== Ptgfrn Prostaglandin F2 receptor negative regulator, Rattus norvegicus ==

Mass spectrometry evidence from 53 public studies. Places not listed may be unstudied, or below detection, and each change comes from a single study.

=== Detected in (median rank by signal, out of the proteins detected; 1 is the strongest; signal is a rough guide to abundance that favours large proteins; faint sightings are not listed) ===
* biotube graft	no. 250 of 1600 (1 study)
* bone marrow mesenchymal stromal cells	no. 660 of 7300 (1 study)
* right atrium	no. 1100 of 5700 (1 study)
* left atrium	no. 1100 of 5600 (1 study)
* glomerulus	no. 1200 of 6200 (1 study)
* urine	no. 680 of 1900 (1 study)
* neurointermediate lobe of pituitary	no. 1400 of 7400 (2 studies, 880 to 1900)
* submandibular gland	no. 1200 of 4700 (1 study)
* cardiomyocytes	no. 1400 of 5500 (1 study)
* R28 cells	no. 1300 of 4200 (1 study)
* lung	no. 1800 of 7600 (2 studies, 1600 to 1900)
* astrocytes	no. 1200 of 3700 (1 study)
* cardiomyocyte-neuron co-culture	no. 1100 of 2500 (1 study)
* hippocampus	no. 2100 of 8000 (3 studies, 1700 to 4300)
* primitive heart tube	no. 2000 of 7100 (1 study)
* right ventricle	no. 1800 of 5300 (1 study)
* cultured neuronal cells	no. 2000 of 6300 (1 study)
* liver	no. 1800 of 4600 (3 studies, 1700 to 3700)
* cortical neurons	no. 1800 of 4700 (1 study)
* frontal cortex	no. 1800 of 4800 (1 study)
* left ventricle	no. 2000 of 5400 (1 study)
* heart	no. 2200 of 5500 (4 studies, 1400 to 2900)
* PC12 cells	no. 1900 of 3700 (2 studies, 1600 to 2300)
* kidney tubules	no. 2600 of 5900 (1 study)
* prostate	no. 2100 of 3900 (1 study)
* heart primordium	no. 2800 of 7200 (1 study)
* cardiac fibroblasts	no. 1900 of 2800 (1 study)
* atrial cardiomyocytes	no. 2500 of 4400 (1 study)
* skeletal muscle	no. 2200 of 3400 (1 study)
* medial prefrontal cortex	no. 2600 of 4500 (1 study)
* nucleus accumbens	no. 3000 of 5900 (2 studies, 2500 to 3400)
* lateral septum	no. 2400 of 3800 (1 study)
* heart left ventricle	no. 2500 of 3900 (1 study)
* INS-1 cells	no. 2900 of 5000 (1 study)
* brain	no. 3300 of 5700 (2 studies, 1900 to 4600)
* INS-1E cells	no. 4800 of 10000 (1 study)
* spinal cord	no. 4100 of 6600 (3 studies, 2800 to 4700)
* kidney	no. 4800 of 7300 (3 studies, 3400 to 4900)

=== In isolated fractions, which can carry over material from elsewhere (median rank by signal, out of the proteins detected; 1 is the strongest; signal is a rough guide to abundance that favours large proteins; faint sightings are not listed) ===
* L6 myoblasts, membranes	no. 47 of 6200 (1 study)
* C6 cells, extracellular vesicles	no. 24 of 140 (1 study)
* cortical neurons, cell surface	no. 89 of 830 (1 study)
* C6 cells, culture medium	no. 160 of 630 (1 study)
* cultured neuronal cells, culture medium	no. 410 of 2900 (1 study)
* PC12 cells, culture medium	no. 470 of 1900 (1 study)

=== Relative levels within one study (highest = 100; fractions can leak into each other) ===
* right atrium 100, left atrium 98, right ventricle 44, left ventricle 39
* lung 100, skeletal muscle 71, kidney 39, testis 22
* tumor cell spheroids 100, microvascular fragment spheroids 62, angiotumoroids 41

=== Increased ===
* Tbx18 transduction vs GFP transduction [neonatal rat ventricular myocytes in culture]: 1.7× (n=5)
* VAMP7 knockout vs wild type [secreted proteins in the culture medium of rat PC12 cells]: 4× (n=3)

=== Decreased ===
* angiotumoroid (tumor cells plus microvascular fragments) vs tumor cell spheroid [angiotumoroids of primary rat breast tumor cells co-cultured with adipose-derived microvascular fragments in low-attachment culture vs spheroids of primary rat breast tumor cells grown in low-attachment culture]: 2.2× (n=4)
* 50 µM proprotein convertase inhibitor vs DMSO [serum-free culture medium of rat C6 glioma cells]: 2.2× (n=3)
* thapsigargin 200 nM (24 h) vs untreated [rat INS-1E insulinoma cells]: 1.4× (n=2)
* 1 day of differentiation vs undifferentiated myoblasts [membrane-enriched fraction of rat L6 myoblast cell line differentiated into myotubes]: 1.7× (n=3)
* 3 days of differentiation vs undifferentiated myoblasts [membrane-enriched fraction of rat L6 myoblast cell line differentiated into myotubes]: 3.3× (n=3)
* 7-day myotubes vs undifferentiated myoblasts [membrane-enriched fraction of rat L6 myoblast cell line differentiated into myotubes]: 5.6× (n=3)
* 3D spheroid culture vs 2D monolayer culture [primary cells from DMBA-induced mammary tumours of female Wistar rats, expanded in culture]: 1.6× (n=5)

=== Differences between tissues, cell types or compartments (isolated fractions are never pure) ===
* synaptic vesicle fraction vs synaptosome fraction [Rattus norvegicus brain]: 7.1× higher (n=3)
* cytoplasm vs total lysate [Rattus norvegicus INS-1E cells]: 4.2× lower (n=3)
* tubules vs glomeruli, after ex vivo perifusion [Rattus norvegicus]: 4.4× lower (n=3)
* left atrium vs left ventricle [heart tissue of rats]: 2.5× higher (n=3)
* lung vs kidney [Rattus norvegicus]: 2.3× higher (n=4)
* right atrium vs right ventricle [heart tissue of rats]: 2.3× higher (n=3)
* leg muscle vs kidney [Rattus norvegicus]: 1.9× higher (n=4)